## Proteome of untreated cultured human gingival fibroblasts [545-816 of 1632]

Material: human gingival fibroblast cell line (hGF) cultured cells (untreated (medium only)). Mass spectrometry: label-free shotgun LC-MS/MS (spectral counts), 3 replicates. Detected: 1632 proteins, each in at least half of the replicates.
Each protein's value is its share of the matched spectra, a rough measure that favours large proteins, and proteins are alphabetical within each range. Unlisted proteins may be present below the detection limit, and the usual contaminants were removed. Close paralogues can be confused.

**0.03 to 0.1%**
Gene	Accession	Description
ABCC1	P33527	Multidrug resistance-associated protein 1
ACAA1	P09110	3-ketoacyl-CoA thiolase, peroxisomal
ACOT7	O00154	Cytosolic acyl coenzyme A thioester hydrolase
ACTA2/ACTG2/ACTC1/…	P62736	Actin, aortic smooth muscle
ACTR1A	P61163	Alpha-centractin
ADH5	P11766	Alcohol dehydrogenase class-3
ADIRF	Q15847	Adipogenesis regulatory factor
AGPS	O00116	Alkyldihydroxyacetonephosphate synthase, peroxisomal
AHCY	P23526	Adenosylhomocysteinase
AIFM1	O95831	Apoptosis-inducing factor 1, mitochondrial
AK1	P00568	Adenylate kinase isoenzyme 1
AK2	P54819	Adenylate kinase 2, mitochondrial
AKR1A1	P14550	Aldo-keto reductase family 1 member A1
AKR1C1	Q04828	Aldo-keto reductase family 1 member C1
ALDH1L2	Q3SY69	Mitochondrial 10-formyltetrahydrofolate dehydrogenase
ALDH9A1	P49189	4-trimethylaminobutyraldehyde dehydrogenase
ALDOC	P09972	Fructose-bisphosphate aldolase C
ANKFY1	Q9P2R3	Rabankyrin-5
AP2A2	O94973	AP-2 complex subunit alpha-2
AP2M1	Q96CW1	AP-2 complex subunit mu
AP3B1	O00203	AP-3 complex subunit beta-1
AP3D1	O14617	AP-3 complex subunit delta-1
APEH	P13798	Acylamino-acid-releasing enzyme
ARHGAP1	Q07960	Rho GTPase-activating protein 1
ARPC1B	O15143	Actin-related protein 2/3 complex subunit 1B
ARPC2	O15144	Actin-related protein 2/3 complex subunit 2
ARPC4	P59998	Actin-related protein 2/3 complex subunit 4
ATAD3A	Q9NVI7	ATPase family AAA domain-containing protein 3A
ATL3	Q6DD88	Atlastin-3
ATP6V1B2	P21281	V-type proton ATPase subunit B, brain isoform
BAG2	O95816	BAG family molecular chaperone regulator 2
BAG3	O95817	BAG family molecular chaperone regulator 3
BAX	Q07812	Apoptosis regulator BAX
BCAP31	P51572	B-cell receptor-associated protein 31
BSG	P35613	Basigin
CAD	P27708	Multifunctional protein CAD
CALM1/CALM2/CALM3	P0DP23	Calmodulin-1
CAP2	P40123	Adenylyl cyclase-associated protein 2
CAPNS1	P04632	Calpain small subunit 1
CAPZA2	P47755	F-actin-capping protein subunit alpha-2
CAV1	Q03135	Caveolin-1
CAVIN3	Q969G5	Caveolae-associated protein 3
CBR3	O75828	Carbonyl reductase [NADPH] 3
CBX3	Q13185	Chromobox protein homolog 3
CDC42	P60953	Cell division control protein 42 homolog
CHMP4B	Q9H444	Charged multivesicular body protein 4b
CKB	P12277	Creatine kinase B-type
CLTB	P09497	Clathrin light chain B
CNDP2	Q96KP4	Cytosolic non-specific dipeptidase
CNP	P09543	2',3'-cyclic-nucleotide 3'-phosphodiesterase
CNPY2	Q9Y2B0	Protein canopy homolog 2
COL6A2	P12110	Collagen alpha-2(VI) chain
COPZ1	P61923	Coatomer subunit zeta-1
COTL1	Q14019	Coactosin-like protein
CPNE1	Q99829	Copine-1
CPNE3	O75131	Copine-3
CS	O75390	Citrate synthase, mitochondrial
CSE1L	P55060	Exportin-2
CTSD	P07339	Cathepsin D
CYFIP1	Q7L576	Cytoplasmic FMR1-interacting protein 1
DDAH1	O94760	N(G),N(G)-dimethylarginine dimethylaminohydrolase 1
DDOST	P39656	Dolichyl-diphosphooligosaccharide--protein glycosyltransferase 48 kDa subunit
DDX39B	Q13838	Spliceosome RNA helicase DDX39B
DDX5	P17844	Probable ATP-dependent RNA helicase DDX5
DECR1	Q16698	2,4-dienoyl-CoA reductase [(3E)-enoyl-CoA-producing], mitochondrial
DHCR24	Q15392	Delta(24)-sterol reductase
DHX15	O43143	ATP-dependent RNA helicase DHX15
DLD	P09622	Dihydrolipoyl dehydrogenase, mitochondrial
DNAJA1	P31689	DnaJ homolog subfamily A member 1
DNAJC13	O75165	DnaJ homolog subfamily C member 13
DNM1L	O00429	Dynamin-1-like protein
DNM2	P50570	Dynamin-2
DPP3	Q9NY33	Dipeptidyl peptidase 3
DSTN	P60981	Destrin
DYNC1LI2	O43237	Cytoplasmic dynein 1 light intermediate chain 2
DYNLL1	P63167	Dynein light chain 1, cytoplasmic
ECPAS	Q5VYK3	Proteasome adapter and scaffold protein ECM29
EHBP1L1	Q8N3D4	EH domain-binding protein 1-like protein 1
EHD4	Q9H223	EH domain-containing protein 4
EIF2S2	P20042	Eukaryotic translation initiation factor 2 subunit 2
EIF3E	P60228	Eukaryotic translation initiation factor 3 subunit E
EIF3H	O15372	Eukaryotic translation initiation factor 3 subunit H
EIF4B	P23588	Eukaryotic translation initiation factor 4B
EIF5	P55010	Eukaryotic translation initiation factor 5
EIF5A	P63241	Eukaryotic translation initiation factor 5A-1
EIF5B	O60841	Eukaryotic translation initiation factor 5B
EPHX1	P07099	Epoxide hydrolase 1
ERC1	Q8IUD2	ELKS/Rab6-interacting/CAST family member 1
ERP29	P30040	Endoplasmic reticulum resident protein 29
ETHE1	O95571	Persulfide dioxygenase ETHE1, mitochondrial
FHL1	Q13642	Four and a half LIM domains protein 1
FKBP1A	P62942	Peptidyl-prolyl cis-trans isomerase FKBP1A
FKBP8	Q14318	Peptidyl-prolyl cis-trans isomerase FKBP8
FMN2	Q9NZ56	Formin-2
FSTL1	Q12841	Follistatin-related protein 1
FUBP3	Q96I24	Far upstream element-binding protein 3
FUS	P35637	RNA-binding protein FUS
FXR2	P51116	RNA-binding protein FXR2
GALNT2	Q10471	Polypeptide N-acetylgalactosaminyltransferase 2
GNAS	P63092	Guanine nucleotide-binding protein G(s) subunit alpha isoforms short
GOLGA2	Q08379	Golgin subfamily A member 2
GOT2	P00505	Aspartate aminotransferase, mitochondrial
GSPT1	P15170	Eukaryotic peptide chain release factor GTP-binding subunit ERF3A
GSTK1	Q9Y2Q3	Glutathione S-transferase kappa 1
H1-0	P07305	Histone H1.0
H2BC12/H2BC12L/H2BC5/…	O60814	Histone H2B type 1-K
HADHB	P55084	Trifunctional enzyme subunit beta, mitochondrial
HDGF	P51858	Hepatoma-derived growth factor
HERC4	Q5GLZ8	Probable E3 ubiquitin-protein ligase HERC4
HMGB2	P26583	High mobility group protein B2
HNRNPC	P07910	Heterogeneous nuclear ribonucleoproteins C1/C2
HNRNPD	Q14103	Heterogeneous nuclear ribonucleoprotein D0
HNRNPF	P52597	Heterogeneous nuclear ribonucleoprotein F
HNRNPR	O43390	Heterogeneous nuclear ribonucleoprotein R
HNRNPUL1	Q9BUJ2	Heterogeneous nuclear ribonucleoprotein U-like protein 1
HSPE1	P61604	10 kDa heat shock protein, mitochondrial
IDH2	P48735	Isocitrate dehydrogenase [NADP], mitochondrial
IDH3A	P50213	Isocitrate dehydrogenase [NAD] subunit alpha, mitochondrial
IGF2BP2	Q9Y6M1	Insulin-like growth factor 2 mRNA-binding protein 2
ITGA2	P17301	Integrin alpha-2
ITGA5	P08648	Integrin alpha-5
KARS1	Q15046	Lysine--tRNA ligase
LMAN2	Q12907	Vesicular integral-membrane protein VIP36
LONP1	P36776	Lon protease homolog, mitochondrial
LPXN	O60711	Leupaxin
LRPAP1	P30533	Alpha-2-macroglobulin receptor-associated protein
LRRFIP1	Q32MZ4	Leucine-rich repeat flightless-interacting protein 1
LRRFIP2	Q9Y608	Leucine-rich repeat flightless-interacting protein 2
LTA4H	P09960	Leukotriene A-4 hydrolase
LUC7L2	Q9Y383	Putative RNA-binding protein Luc7-like 2
MAPRE1	Q15691	Microtubule-associated protein RP/EB family member 1
MARCKS	P29966	Myristoylated alanine-rich C-kinase substrate
MESD	Q14696	LRP chaperone MESD
MYO1B	O43795	Unconventional myosin-Ib
NACA	E9PAV3	Nascent polypeptide-associated complex subunit alpha, muscle-specific form
NAP1L1	P55209	Nucleosome assembly protein 1-like 1
NAPA	P54920	Alpha-soluble NSF attachment protein
NASP	P49321	Nuclear autoantigenic sperm protein
NCEH1	Q6PIU2	Neutral cholesterol ester hydrolase 1
NEXN	Q0ZGT2	Nexilin
NQO1	P15559	NAD(P)H dehydrogenase [quinone] 1
NUCB2	P80303	Nucleobindin-2
NUDT5	Q9UKK9	ADP-sugar pyrophosphatase
OPTN	Q96CV9	Optineurin
OSBPL3	Q9H4L5	Oxysterol-binding protein-related protein 3
OXCT1	P55809	Succinyl-CoA:3-ketoacid coenzyme A transferase 1, mitochondrial
PAWR	Q96IZ0	PRKC apoptosis WT1 regulator protein
PCBP2	Q15366	Poly(rC)-binding protein 2
PDAP1	Q13442	28 kDa heat- and acid-stable phosphoprotein
PDCD4	Q53EL6	Programmed cell death protein 4
PDHB	P11177	Pyruvate dehydrogenase E1 component subunit beta, mitochondrial
PEA15	Q15121	Astrocytic phosphoprotein PEA-15
PEBP1	P30086	Phosphatidylethanolamine-binding protein 1
PFN2	P35080	Profilin-2
PGM3	O95394	Phosphoacetylglucosamine mutase
PICALM	Q13492	Phosphatidylinositol-binding clathrin assembly protein
PML	P29590	Protein PML
PMPCB	O75439	Mitochondrial-processing peptidase subunit beta
POR	P16435	NADPH--cytochrome P450 reductase
PPME1	Q9Y570	Protein phosphatase methylesterase 1
PPP1R7	Q15435	Protein phosphatase 1 regulatory subunit 7
PPP2CA	P67775	Serine/threonine-protein phosphatase 2A catalytic subunit alpha isoform
PRDX4	Q13162	Peroxiredoxin-4
PRMT1	Q99873	Protein arginine N-methyltransferase 1
PSAP	P07602	Prosaposin
PSMA3	P25788	Proteasome subunit alpha type-3
PSMA4	P25789	Proteasome subunit alpha type-4
PSMA5	P28066	Proteasome subunit alpha type-5
PSMA7	O14818	Proteasome subunit alpha type-7
PSMB1	P20618	Proteasome subunit beta type-1
PSMB5	P28074	Proteasome subunit beta type-5
PSMB6	P28072	Proteasome subunit beta type-6
PSMD12	O00232	26S proteasome non-ATPase regulatory subunit 12
PSMD13	Q9UNM6	26S proteasome non-ATPase regulatory subunit 13
PSMD3	O43242	26S proteasome non-ATPase regulatory subunit 3
PSMD9	O00233	26S proteasome non-ATPase regulatory subunit 9
PSME2	Q9UL46	Proteasome activator complex subunit 2
PSME3	P61289	Proteasome activator complex subunit 3
PTGS1	P23219	Prostaglandin G/H synthase 1
PTK7	Q13308	Inactive tyrosine-protein kinase 7
PXN	P49023	Paxillin
RAB11A/RAB11B	P62491	Ras-related protein Rab-11A
RAB14	P61106	Ras-related protein Rab-14
RAB21	Q9UL25	Ras-related protein Rab-21
RAB3B	P20337	Ras-related protein Rab-3B
RAB6A	P20340	Ras-related protein Rab-6A
RAB8A	P61006	Ras-related protein Rab-8A
RALA	P11233	Ras-related protein Ral-A
RANBP1	P43487	Ran-specific GTPase-activating protein
RAP1B	P61224	Ras-related protein Rap-1b
RAP1GDS1	P52306	Rap1 GTPase-GDP dissociation stimulator 1
RBMX	P38159	RNA-binding motif protein, X chromosome
RCN1	Q15293	Reticulocalbin-1
RPL15	P61313	Large ribosomal subunit protein eL15
RPL17	P18621	Large ribosomal subunit protein uL22
RPL18	Q07020	Large ribosomal subunit protein eL18
RPL18A	Q02543	Large ribosomal subunit protein eL20
RPL21	P46778	Large ribosomal subunit protein eL21
RPL22	P35268	Large ribosomal subunit protein eL22
RPL23	P62829	Large ribosomal subunit protein uL14
RPL28	P46779	Large ribosomal subunit protein eL28
RPL31	P62899	Large ribosomal subunit protein eL31
RPL34	P49207	Large ribosomal subunit protein eL34
RPL38	P63173	Large ribosomal subunit protein eL38
RPLP2	P05387	Large ribosomal subunit protein P2
RPN2	P04844	Dolichyl-diphosphooligosaccharide--protein glycosyltransferase subunit 2
RPS10	P46783	Small ribosomal subunit protein eS10
RPS13	P62277	Small ribosomal subunit protein uS15
RPS15A	P62244	Small ribosomal subunit protein uS8
RPS18	P62269	Small ribosomal subunit protein uS13
RPS20	P60866	Small ribosomal subunit protein uS10
RPS23	P62266	Small ribosomal subunit protein uS12
RPS25	P62851	Small ribosomal subunit protein eS25
RRAS	P10301	Ras-related protein R-Ras
S100A11	P31949	Protein S100-A11
SCFD1	Q8WVM8	Sec1 family domain-containing protein 1
SCRN1	Q12765	Secernin-1
SCYL1	Q96KG9	N-terminal kinase-like protein
SEC13	P55735	Protein SEC13 homolog
SEC24C	P53992	Protein transport protein Sec24C
SEC61A1	P61619	Protein transport protein Sec61 subunit alpha isoform 1
SF3A1	Q15459	Splicing factor 3A subunit 1
SF3B1	O75533	Splicing factor 3B subunit 1
SF3B3	Q15393	Splicing factor 3B subunit 3
SH3BGRL3	Q9H299	SH3 domain-binding glutamic acid-rich-like protein 3
SLC1A5	Q15758	Neutral amino acid transporter B(0)
SMARCC2	Q8TAQ2	SWI/SNF complex subunit SMARCC2
SNRNP200	O75643	U5 small nuclear ribonucleoprotein 200 kDa helicase
SNRNP70	P08621	U1 small nuclear ribonucleoprotein 70 kDa
SNTB2	Q13425	Beta-2-syntrophin
SNX1	Q13596	Sorting nexin-1
SNX9	Q9Y5X1	Sorting nexin-9
SRM	P19623	Spermidine synthase
SRP54	P61011	Signal recognition particle subunit SRP54
SRP72	O76094	Signal recognition particle subunit SRP72
SRPRB	Q9Y5M8	Signal recognition particle receptor subunit beta
SRRM2	Q9UQ35	Serine/arginine repetitive matrix protein 2
SSB	P05455	Lupus La protein
SSR4	P51571	Translocon-associated protein subunit delta
SUGT1	Q9Y2Z0	Protein SGT1 homolog
TARDBP	Q13148	TAR DNA-binding protein 43
TBCA	O75347	Tubulin-specific chaperone A
TBCB	Q99426	Tubulin-folding cofactor B
TFRC	P02786	Transferrin receptor protein 1
THRAP3	Q9Y2W1	Thyroid hormone receptor-associated protein 3
TJP1	Q07157	Tight junction protein 1
TJP2	Q9UDY2	Tight junction protein 2
TMPO	P42167	Lamina-associated polypeptide 2, isoforms beta/gamma
TP53BP1	Q12888	TP53-binding protein 1
TPD52L2	O43399	Tumor protein D54
TPM3	P06753	Tropomyosin alpha-3 chain
TRIM25	Q14258	E3 ubiquitin/ISG15 ligase TRIM25
TUBA4A	P68366	Tubulin alpha-4A chain
TWF2	Q6IBS0	Twinfilin-2
TXNDC17	Q9BRA2	Thioredoxin domain-containing protein 17
TXNL1	O43396	Thioredoxin-like protein 1
UAP1	Q16222	UDP-N-acetylhexosamine pyrophosphorylase
UCHL1	P09936	Ubiquitin carboxyl-terminal hydrolase isozyme L1
UNC45A	Q9H3U1	Protein unc-45 homolog A
UQCRC2	P22695	Cytochrome b-c1 complex subunit 2, mitochondrial
VPS35	Q96QK1	Vacuolar protein sorting-associated protein 35
XPNPEP1	Q9NQW7	Xaa-Pro aminopeptidase 1
YAP1	P46937	Transcriptional coactivator YAP1
ZC3HAV1	Q7Z2W4	Zinc finger CCCH-type antiviral protein 1

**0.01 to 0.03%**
Gene	Accession	Description
ATXN2	Q99700	Ataxin-2
CLIP2	Q9UDT6	CAP-Gly domain-containing linker protein 2
PPFIBP1	Q86W92	Liprin-beta-1
PSAT1	Q9Y617	Phosphoserine aminotransferase
PSMD5	Q16401	26S proteasome non-ATPase regulatory subunit 5
PSMD6	Q15008	26S proteasome non-ATPase regulatory subunit 6
SQSTM1	Q13501	Sequestosome-1
TUBA1C	Q9BQE3	Tubulin alpha-1C chain